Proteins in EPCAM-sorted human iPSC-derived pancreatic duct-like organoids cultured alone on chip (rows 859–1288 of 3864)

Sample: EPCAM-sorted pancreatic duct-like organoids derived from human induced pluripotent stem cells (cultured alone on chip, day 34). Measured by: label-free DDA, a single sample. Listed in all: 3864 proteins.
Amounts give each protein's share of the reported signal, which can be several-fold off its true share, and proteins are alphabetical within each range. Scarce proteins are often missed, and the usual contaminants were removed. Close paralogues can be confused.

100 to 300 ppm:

| symbol | protein |
| --- | --- |
| AADAC | Arylacetamide deacetylase |
| AASDHPPT | L-aminoadipate-semialdehyde dehydrogenase-phosphopantetheinyl transferase |
| ABCD3 | ATP-binding cassette sub-family D member 3 |
| ABCF1 | ATP-binding cassette sub-family F member 1 |
| ABHD14B | Putative protein-lysine deacylase ABHD14B |
| ACACA | Acetyl-CoA carboxylase 1 |
| ACBD3 | Golgi resident protein GCP60 |
| ACOT9 | Acyl-coenzyme A thioesterase 9, mitochondrial |
| ACSF2 | Medium-chain acyl-CoA ligase ACSF2, mitochondrial |
| ACTBL2 | Beta-actin-like protein 2 |
| ACY1 | Aminoacylase-1 |
| ADK | Adenosine kinase |
| ADSS2 | Adenylosuccinate synthetase isozyme 2 |
| AGRN | Agrin |
| AKR1C2 | Aldo-keto reductase family 1 member C2 |
| ALDOC | Fructose-bisphosphate aldolase C |
| ALYREF | THO complex subunit 4 |
| ANP32B | Acidic leucine-rich nuclear phosphoprotein 32 family member B |
| ANP32E | Acidic leucine-rich nuclear phosphoprotein 32 family member E |
| ANXA10 | Annexin A10 |
| ANXA13 | Annexin A13 |
| APEX1 | DNA repair nuclease/redox regulator APEX1 |
| ARCN1 | Coatomer subunit delta |
| ARG1 | Arginase-1 |
| ARL1 | ADP-ribosylation factor-like protein 1 |
| ARL6IP5 | PRA1 family protein 3 |
| ARPC1A | Actin-related protein 2/3 complex subunit 1A |
| ARPC1B | Actin-related protein 2/3 complex subunit 1B |
| ARPC3 | Actin-related protein 2/3 complex subunit 3 |
| ARPC5 | Actin-related protein 2/3 complex subunit 5 |
| ATP1B1 | Sodium/potassium-transporting ATPase subunit beta-1 |
| ATP5ME | ATP synthase F(0) complex subunit e, mitochondrial |
| ATP5PD | ATP synthase peripheral stalk subunit d, mitochondrial |
| ATP5PO | ATP synthase peripheral stalk subunit OSCP, mitochondrial |
| ATP6V0A1 | V-type proton ATPase 116 kDa subunit a 1 |
| BAG6 | Large proline-rich protein BAG6 |
| BCAT2 | Branched-chain-amino-acid aminotransferase, mitochondrial |
| C21orf33 | Glutamine amidotransferase-like class 1 domain-containing protein 3B, mitochondrial |
| CAB39 | Calcium-binding protein 39 |
| CAMK2D | Calcium/calmodulin-dependent protein kinase type II subunit delta |
| CARM1 | Histone-arginine methyltransferase CARM1 |
| CASP3 | Caspase-3 |
| CASP6 | Caspase-6 |
| CAT | Catalase |
| CCDC47 | PAT complex subunit CCDC47 |
| CD151 | CD151 antigen |
| CD47 | Leukocyte surface antigen CD47 |
| CD55 | Complement decay-accelerating factor |
| CD63 | CD63 antigen |
| CD9 | CD9 antigen |
| CDK5RAP3 | CDK5 regulatory subunit-associated protein 3 |
| CEACAM5 | Cell adhesion molecule CEACAM5 |
| CIAPIN1 | Anamorsin |
| CKAP2 | Cytoskeleton-associated protein 2 |
| CKMT1A | Creatine kinase U-type, mitochondrial |
| COL14A1 | Collagen alpha-1(XIV) chain |
| COL3A1 | Collagen alpha-1(III) chain |
| COPE | Coatomer subunit epsilon |
| COPS2 | COP9 signalosome complex subunit 2 |
| COPS4 | COP9 signalosome complex subunit 4 |
| COPZ1 | Coatomer subunit zeta-1 |
| CORO1B | Coronin-1B |
| CORO7 | Coronin-7 |
| COTL1 | Coactosin-like protein |
| COX6C | Cytochrome c oxidase subunit 6C |
| CPD | Carboxypeptidase D |
| CPT2 | Carnitine O-palmitoyltransferase 2, mitochondrial |
| CRABP1 | Cellular retinoic acid-binding protein 1 |
| CRABP2 | Cellular retinoic acid-binding protein 2 |
| CSDE1 | Cold shock domain-containing protein E1 |
| CTBP1 | C-terminal-binding protein 1 |
| CTPS1 | CTP synthase 1 |
| CTSE | Cathepsin E |
| CYCS | Cytochrome c |
| DBNL | Drebrin-like protein |
| DDAH2 | Putative hydrolase DDAH2 |
| DDI2 | Protein DDI1 homolog 2 |
| DDX1 | ATP-dependent RNA helicase DDX1 |
| DDX17 | Probable ATP-dependent RNA helicase DDX17 |
| DDX5 | Probable ATP-dependent RNA helicase DDX5 |
| DEK | Protein DEK |
| DHX15 | ATP-dependent RNA helicase DHX15 |
| DHX30 | ATP-dependent RNA helicase DHX30 |
| DPYSL3 | Dihydropyrimidinase-related protein 3 |
| DYNC1I2 | Cytoplasmic dynein 1 intermediate chain 2 |
| EEF1B2 | Elongation factor 1-beta |
| EEF2K | Eukaryotic elongation factor 2 kinase |
| EHD1 | EH domain-containing protein 1 |
| EIF2S1 | Eukaryotic translation initiation factor 2 subunit 1 |
| EIF2S3 | Eukaryotic translation initiation factor 2 subunit 3 |
| EIF3A | Eukaryotic translation initiation factor 3 subunit A |
| EIF3E | Eukaryotic translation initiation factor 3 subunit E |
| EIF3F | Eukaryotic translation initiation factor 3 subunit F |
| EIF3H | Eukaryotic translation initiation factor 3 subunit H |
| EIF3I | Eukaryotic translation initiation factor 3 subunit I |
| EIF3K | Eukaryotic translation initiation factor 3 subunit K |
| EIF4A3 | Eukaryotic initiation factor 4A-III |
| EIF6 | Eukaryotic translation initiation factor 6 |
| ELMOD2 | ELMO domain-containing protein 2 |
| ENOPH1 | Enolase-phosphatase E1 |
| EPPK1 | Epiplakin |
| EPS8L2 | Epidermal growth factor receptor kinase substrate 8-like protein 2 |
| ERG28 | Ergosterol biosynthetic protein 28 homolog |
| ERH | Enhancer of rudimentary homolog |
| ERLIN2 | Erlin-2 |
| ETHE1 | Persulfide dioxygenase ETHE1, mitochondrial |
| FABP3 | Fatty acid-binding protein, heart |
| FABP5 | Fatty acid-binding protein 5 |
| FAF2 | FAS-associated factor 2 |
| FARSB | Phenylalanine--tRNA ligase beta subunit |
| FBXO2 | F-box only protein 2 |
| FDFT1 | Squalene synthase |
| FKBP2 | Peptidyl-prolyl cis-trans isomerase FKBP2 |
| FLII | Protein flightless-1 homolog |
| FLOT1 | Flotillin-1 |
| FLOT2 | Flotillin-2 |
| FUBP3 | Far upstream element-binding protein 3 |
| GALM | Galactose mutarotase |
| GALNT2 | Polypeptide N-acetylgalactosaminyltransferase 2 |
| GBF1 | Golgi-specific brefeldin A-resistance guanine nucleotide exchange factor 1 |
| GFUS | GDP-L-fucose synthase |
| GIPC1 | PDZ domain-containing protein GIPC1 |
| GLA | Alpha-galactosidase A |
| GLG1 | Golgi apparatus protein 1 |
| GMDS | GDP-mannose 4,6 dehydratase |
| GMPPA | Mannose-1-phosphate guanylyltransferase regulatory subunit alpha |
| GMPPB | Mannose-1-phosphate guanylyltransferase catalytic subunit beta |
| GNB2 | Guanine nucleotide-binding protein G(I)/G(S)/G(T) subunit beta-2 |
| GNPDA1 | Glucosamine-6-phosphate deaminase 1 |
| GSTA1 | Glutathione S-transferase A1 |
| GSTM2 | Glutathione S-transferase Mu 2 |
| H1-10 | Histone H1.10 |
| H2AC21 | Histone H2A type 2-B |
| H6PD | GDH/6PGL endoplasmic bifunctional protein |
| HDHD3 | Haloacid dehalogenase-like hydrolase domain-containing protein 3 |
| HGS | Hepatocyte growth factor-regulated tyrosine kinase substrate |
| HNRNPF | Heterogeneous nuclear ribonucleoprotein F |
| HNRNPUL1 | Heterogeneous nuclear ribonucleoprotein U-like protein 1 |
| HOOK3 | Protein Hook homolog 3 |
| HSDL2 | Hydroxysteroid dehydrogenase-like protein 2 |
| HSPE1 | 10 kDa heat shock protein, mitochondrial |
| IDE | Insulin-degrading enzyme |
| ILVBL | 2-hydroxyacyl-CoA lyase 2 |
| IQGAP2 | Ras GTPase-activating-like protein IQGAP2 |
| IST1 | IST1 homolog |
| ITPA | Inosine triphosphate pyrophosphatase |
| KANK2 | KN motif and ankyrin repeat domain-containing protein 2 |
| KCTD12 | BTB/POZ domain-containing protein KCTD12 |
| KHDRBS1 | KH domain-containing, RNA-binding, signal transduction-associated protein 1 |
| KPNA3 | Importin subunit alpha-4 |
| KPNA4 | Importin subunit alpha-3 |
| KPNA6 | Importin subunit alpha-7 |
| KRT7 | Keratin, type II cytoskeletal 7 |
| LAMC1 | Laminin subunit gamma-1 |
| LANCL1 | Glutathione S-transferase LANCL1 |
| LARS1 | Leucine--tRNA ligase, cytoplasmic |
| LBR | Delta(14)-sterol reductase LBR |
| LIMA1 | LIM domain and actin-binding protein 1 |
| LMNB2 | Lamin-B2 |
| LRBA | Lipopolysaccharide-responsive and beige-like anchor protein |
| LRP1 | Prolow-density lipoprotein receptor-related protein 1 |
| LRRC59 | Leucine-rich repeat-containing protein 59 |
| LYZ | Lysozyme C |
| M6PR | Cation-dependent mannose-6-phosphate receptor |
| MANBA | Beta-mannosidase |
| MAP2K2 | Dual specificity mitogen-activated protein kinase kinase 2 |
| MAPK1 | Mitogen-activated protein kinase 1 |
| MAPK14 | Mitogen-activated protein kinase 14 |
| MAPK3 | Mitogen-activated protein kinase 3 |
| MAPRE1 | Microtubule-associated protein RP/EB family member 1 |
| MAT2B | Methionine adenosyltransferase 2 subunit beta |
| MCCC2 | Methylcrotonoyl-CoA carboxylase beta chain, mitochondrial |
| MCM4 | DNA replication licensing factor MCM4 |
| MCU | Calcium uniporter protein, mitochondrial |
| ME1 | NADP-dependent malic enzyme |
| ME2 | NAD-dependent malic enzyme, mitochondrial |
| MGA | MAX gene-associated protein |
| MMUT | Methylmalonyl-CoA mutase, mitochondrial |
| MOGS | Mannosyl-oligosaccharide glucosidase |
| MPDU1 | Mannose-P-dolichol utilization defect 1 protein |
| NACA | Nascent polypeptide-associated complex subunit alpha |
| NAGA | Alpha-N-acetylgalactosaminidase |
| NAP1L1 | Nucleosome assembly protein 1-like 1 |
| NAP1L4 | Nucleosome assembly protein 1-like 4 |
| NHLRC2 | NHL repeat-containing protein 2 |
| NIBAN2 | Protein Niban 2 |
| NIT1 | Deaminated glutathione amidase |
| NLN | Neurolysin, mitochondrial |
| NNMT | Nicotinamide N-methyltransferase |
| NOP56 | Nucleolar protein 56 |
| NPLOC4 | Nuclear protein localization protein 4 homolog |
| NQO1 | NAD(P)H dehydrogenase [quinone] 1 |
| NRBP1 | Nuclear receptor-binding protein |
| NUCB2 | Nucleobindin-2 |
| NUDC | Nuclear migration protein nudC |
| NUDT21 | Cleavage and polyadenylation specificity factor subunit 5 |
| NUP93 | Nuclear pore complex protein Nup93 |
| OLA1 | Obg-like ATPase 1 |
| P3H1 | Prolyl 3-hydroxylase 1 |
| PA2G4 | Proliferation-associated protein 2G4 |
| PABPN1 | Polyadenylate-binding protein 2 |
| PARP1 | Poly [ADP-ribose] polymerase 1 |
| PBXIP1 | Pre-B-cell leukemia transcription factor-interacting protein 1 |
| PC | Pyruvate carboxylase, mitochondrial |
| PCSK1N | ProSAAS |
| PCYT2 | Ethanolamine-phosphate cytidylyltransferase |
| PDXDC1 | Pyridoxal-dependent decarboxylase domain-containing protein 1 |
| PFN2 | Profilin-2 |
| PGP | Glycerol-3-phosphate phosphatase |
| PLAA | Phospholipase A-2-activating protein |
| PLCD1 | 1-phosphatidylinositol 4,5-bisphosphate phosphodiesterase delta-1 |
| PLIN3 | Perilipin-3 |
| PLOD2 | Procollagen-lysine,2-oxoglutarate 5-dioxygenase 2 |
| PLS1 | Plastin-1 |
| PLXNB2 | Plexin-B2 |
| PMPCA | Mitochondrial-processing peptidase subunit alpha |
| PMPCB | Mitochondrial-processing peptidase subunit beta |
| POFUT1 | GDP-fucose protein O-fucosyltransferase 1 |
| POLR2A | DNA-directed RNA polymerase II subunit RPB1 |
| POLR2B | DNA-directed RNA polymerase II subunit RPB2 |
| PPM1G | Protein phosphatase 1G |
| PPP1R7 | Protein phosphatase 1 regulatory subunit 7 |
| PPP2R2A | Serine/threonine-protein phosphatase 2A 55 kDa regulatory subunit B alpha isoform |
| PPP2R5E | Serine/threonine-protein phosphatase 2A 56 kDa regulatory subunit epsilon isoform |
| PPP6R3 | Serine/threonine-protein phosphatase 6 regulatory subunit 3 |
| PPT1 | Palmitoyl-protein thioesterase 1 |
| PRAF2 | PRA1 family protein 2 |
| PRKAR1A | cAMP-dependent protein kinase type I-alpha regulatory subunit |
| PRKD2 | Serine/threonine-protein kinase D2 |
| PRPS1 | Ribose-phosphate pyrophosphokinase 1 |
| PSMA4 | Proteasome subunit alpha type-4 |
| PSMD10 | 26S proteasome non-ATPase regulatory subunit 10 |
| PSMD12 | 26S proteasome non-ATPase regulatory subunit 12 |
| PSMD7 | 26S proteasome non-ATPase regulatory subunit 7 |
| PSME3 | Proteasome activator complex subunit 3 |
| PSPC1 | Paraspeckle component 1 |
| PSPH | Phosphoserine phosphatase |
| PTPN11 | Tyrosine-protein phosphatase non-receptor type 11 |
| PTPN23 | Tyrosine-protein phosphatase non-receptor type 23 |
| PUF60 | Poly(U)-binding-splicing factor PUF60 |
| QDPR | Dihydropteridine reductase |
| QKI | KH domain-containing RNA-binding protein QKI |
| RAB1B | Ras-related protein Rab-1B |
| RAB3GAP2 | Rab3 GTPase-activating protein non-catalytic subunit |
| RAB5B | Ras-related protein Rab-5B |
| RANBP3 | Ran-binding protein 3 |
| RDH11 | Retinol dehydrogenase 11 |
| RHOA | Transforming protein RhoA |
| ROCK2 | Rho-associated protein kinase 2 |
| RPL24 | Large ribosomal subunit protein eL24 |
| RPL29 | Large ribosomal subunit protein eL29 |
| RPL5 | Large ribosomal subunit protein uL18 |
| RPS20 | Small ribosomal subunit protein uS10 |
| RTCB | RNA-splicing ligase RtcB homolog |
| RUVBL1 | RuvB-like 1 |
| RXRB | Retinoic acid receptor RXR-beta |
| S100A14 | Protein S100-A14 |
| SAE1 | SUMO-activating enzyme subunit 1 |
| SAR1A | Small COPII coat GTPase SAR1A |
| SCFD1 | Sec1 family domain-containing protein 1 |
| SCGN | Secretagogin |
| SCRN1 | Secernin-1 |
| SEC11A | Signal peptidase complex catalytic subunit SEC11A |
| SEC13 | Protein SEC13 homolog |
| SEC23IP | SEC23-interacting protein |
| SEL1L | Protein sel-1 homolog 1 |
| SEPHS1 | Selenide, water dikinase 1 |
| SEPTIN2 | Septin-2 |
| SERPINI1 | Neuroserpin |
| SF3B1 | Splicing factor 3B subunit 1 |
| SKIC8 | Superkiller complex protein 8 |
| SLC25A4 | ADP/ATP translocase 1 |
| SLC25A6 | ADP/ATP translocase 3 |
| SLC44A2 | Choline transporter-like protein 2 |
| SMC3 | Structural maintenance of chromosomes protein 3 |
| SNRPB | Small nuclear ribonucleoprotein-associated proteins B and B' |
| SNX15 | Sorting nexin-15 |
| SPCS2 | Signal peptidase complex subunit 2 |
| SRP68 | Signal recognition particle subunit SRP68 |
| SRSF1 | Serine/arginine-rich splicing factor 1 |
| STT3A | Dolichyl-diphosphooligosaccharide--protein glycosyltransferase subunit STT3A |
| STX12 | Syntaxin-12 |
| STX7 | Syntaxin-7 |
| STXBP2 | Syntaxin-binding protein 2 |
| SUMF2 | Inactive C-alpha-formylglycine-generating enzyme 2 |
| SYAP1 | Synapse-associated protein 1 |
| SYNJ2BP | Synaptojanin-2-binding protein |
| TAC3 | Tachykinin-3 |
| TBK1 | Serine/threonine-protein kinase TBK1 |
| TECR | Very-long-chain enoyl-CoA reductase |
| THOP1 | Thimet oligopeptidase |
| TIMM50 | Mitochondrial import inner membrane translocase subunit TIM50 |
| TJP2 | Tight junction protein 2 |
| TKFC | Triokinase/FMN cyclase |
| TM7SF2 | Delta(14)-sterol reductase TM7SF2 |
| TM9SF3 | Transmembrane 9 superfamily member 3 |
| TM9SF4 | Transmembrane 9 superfamily member 4 |
| TMED2 | Transmembrane emp24 domain-containing protein 2 |
| TMEM160 | Transmembrane protein 160 |
| TMX3 | Protein disulfide-isomerase TMX3 |
| TOMM5 | Mitochondrial import receptor subunit TOM5 homolog |
| TOMM70 | Mitochondrial import receptor subunit TOM70 |
| TOR1AIP2 | Torsin-1A-interacting protein 2 |
| TP53I3 | Quinone oxidoreductase PIG3 |
| TPD52 | Tumor protein D52 |
| TPM1 | Tropomyosin alpha-1 chain |
| TSPAN6 | Tetraspanin-6 |
| TST | Thiosulfate sulfurtransferase |
| TXNL1 | Thioredoxin-like protein 1 |
| UBE2V1 | Ubiquitin-conjugating enzyme E2 variant 1 |
| UMPS | Uridine 5'-monophosphate synthase |
| UPF1 | Regulator of nonsense transcripts 1 |
| VAPB | Vesicle-associated membrane protein-associated protein B/C |
| VARS1 | Valine--tRNA ligase |
| VCAN | Versican core protein |
| VPS25 | Vacuolar protein-sorting-associated protein 25 |
| WDR4 | tRNA (guanine-N(7)-)-methyltransferase non-catalytic subunit WDR4 |
| YARS1 | Tyrosine--tRNA ligase, cytoplasmic |
| YBX1 | Y-box-binding protein 1 |
| YKT6 | Synaptobrevin homolog YKT6 |

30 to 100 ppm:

| symbol | description |
| --- | --- |
| ABHD12 | Lysophosphatidylserine lipase ABHD12 |
| ACADS | Short-chain specific acyl-CoA dehydrogenase, mitochondrial |
| ACAN | Aggrecan core protein |
| ACP1 | Low molecular weight phosphotyrosine protein phosphatase |
| ADPGK | ADP-dependent glucokinase |
| AK1 | Adenylate kinase isoenzyme 1 |
| AKR1B10 | Aldo-keto reductase family 1 member B10 |
| ARMT1 | Damage-control phosphatase ARMT1 |
| ATP6V1H | V-type proton ATPase subunit H |
| ATXN10 | Ataxin-10 |
| BUB3 | Mitotic checkpoint protein BUB3 |
| CAP2 | Adenylyl cyclase-associated protein 2 |
| CASP1 | Caspase-1 |
| CD99 | CD99 antigen |
| CDK1 | Cyclin-dependent kinase 1 |
| CHCHD3 | MICOS complex subunit MIC19 |
| COPS3 | COP9 signalosome complex subunit 3 |
| CRMP1 | Dihydropyrimidinase-related protein 1 |
| CRTAP | Cartilage-associated protein |
| CTPS2 | CTP synthase 2 |
| CUL3 | Cullin-3 |
| CYC1 | Cytochrome c1, heme protein, mitochondrial |
| DDX18 | ATP-dependent RNA helicase DDX18 |
| DIAPH1 | Protein diaphanous homolog 1 |
| DPY30 | Protein dpy-30 homolog |
| DTYMK | Thymidylate kinase |
| EEA1 | Early endosome antigen 1 |
| EEF1E1 | Eukaryotic translation elongation factor 1 epsilon-1 |
| EHD4 | EH domain-containing protein 4 |
| EIF3CL | Eukaryotic translation initiation factor 3 subunit C-like protein |
| EIF3M | Eukaryotic translation initiation factor 3 subunit M |
| EIF4H | Eukaryotic translation initiation factor 4H |
| EMD | Emerin |
| ERGIC3 | Endoplasmic reticulum-Golgi intermediate compartment protein 3 |
| ETF1 | Eukaryotic peptide chain release factor subunit 1 |
| FAH | Fumarylacetoacetase |
| FBL | rRNA 2'-O-methyltransferase fibrillarin |
| G3BP1 | Ras GTPase-activating protein-binding protein 1 |
| GNAS | Guanine nucleotide-binding protein G(s) subunit alpha isoforms XLas |
| GSTK1 | Glutathione S-transferase kappa 1 |
| HARS1 | Histidine--tRNA ligase, cytoplasmic |
| HIBADH | 3-hydroxyisobutyrate dehydrogenase, mitochondrial |
| HNRNPAB | Heterogeneous nuclear ribonucleoprotein A/B |
| KLC1 | Kinesin light chain 1 |
| LAMB1 | Laminin subunit beta-1 |
| MARCKSL1 | MARCKS-related protein |
| MAVS | Mitochondrial antiviral-signaling protein |
| MOV10 | Helicase MOV-10 |
| MSH6 | DNA mismatch repair protein Msh6 |
| MTX2 | Metaxin-2 |
| MYG1 | MYG1 exonuclease |
| NME3 | Nucleoside diphosphate kinase 3 |
| NRDC | Nardilysin |
| NUDT16L1 | Tudor-interacting repair regulator protein |
| NUP85 | Nuclear pore complex protein Nup85 |
| NXN | Nucleoredoxin |
| OGA | Protein O-GlcNAcase |
| PAIP1 | Polyadenylate-binding protein-interacting protein 1 |
| PARP4 | Protein mono-ADP-ribosyltransferase PARP4 |
| PKP1 | Plakophilin-1 |
| PMM2 | Phosphomannomutase 2 |
| PPP1CB | Serine/threonine-protein phosphatase PP1-beta catalytic subunit |
| PSMD4 | 26S proteasome non-ATPase regulatory subunit 4 |
| PTGES2 | Prostaglandin E synthase 2 |
| PTTG1IP | Pituitary tumor-transforming gene 1 protein-interacting protein |
| RAB11B | Ras-related protein Rab-11B |
| RAB13 | Ras-related protein Rab-13 |
| RAB18 | Ras-related protein Rab-18 |
| RAB21 | Ras-related protein Rab-21 |
| RABGAP1 | Rab GTPase-activating protein 1 |
| RAD23B | UV excision repair protein RAD23 homolog B |
| RECQL | ATP-dependent DNA helicase Q1 |
| RPA1 | Replication protein A 70 kDa DNA-binding subunit |
| RPL10 | Large ribosomal subunit protein uL16 |
| RPL37A | Large ribosomal subunit protein eL43 |
| SCAMP2 | Secretory carrier-associated membrane protein 2 |
| SEC24D | Protein transport protein Sec24D |
| SEPTIN9 | Septin-9 |
| SF3A1 | Splicing factor 3A subunit 1 |
| SF3A3 | Splicing factor 3A subunit 3 |
| SLC1A4 | Neutral amino acid transporter A |
| SLC1A5 | Neutral amino acid transporter B(0) |
| SMARCA5 | SWI/SNF-related matrix-associated actin-dependent regulator of chromatin subfamily A member 5 |
| SNRPD3 | Small nuclear ribonucleoprotein Sm D3 |
| SOD2 | Superoxide dismutase [Mn], mitochondrial |
| SPTLC1 | Serine palmitoyltransferase 1 |
| SRSF10 | Serine/arginine-rich splicing factor 10 |
| SRSF2 | Serine/arginine-rich splicing factor 2 |
| STX3 | Syntaxin-3 |
| STX4 | Syntaxin-4 |
| SUGT1 | Protein SGT1 homolog |
| TCERG1 | Transcription elongation regulator 1 |
| THUMPD1 | THUMP domain-containing protein 1 |
| TIPRL | TIP41-like protein |
| TMEM109 | Voltage-gated monoatomic cation channel TMEM109 |
| TMEM256 | Transmembrane protein 256 |
| TMEM30A | Cell cycle control protein 50A |
| TPT1 | Translationally-controlled tumor protein |
| TUBB6 | Tubulin beta-6 chain |
| TWF2 | Twinfilin-2 |
| UBE2L3 | Ubiquitin-conjugating enzyme E2 L3 |
| UBL4A | Ubiquitin-like protein 4A |
| UROD | Uroporphyrinogen decarboxylase |
| USP7 | Ubiquitin carboxyl-terminal hydrolase 7 |
| UTP18 | U3 small nucleolar RNA-associated protein 18 homolog |
| VASP | Vasodilator-stimulated phosphoprotein |
| VPS13A | Intermembrane lipid transfer protein VPS13A |
| WARS1 | Tryptophan--tRNA ligase, cytoplasmic |
| WDR26 | WD repeat-containing protein 26 |
| ZYX | Zyxin |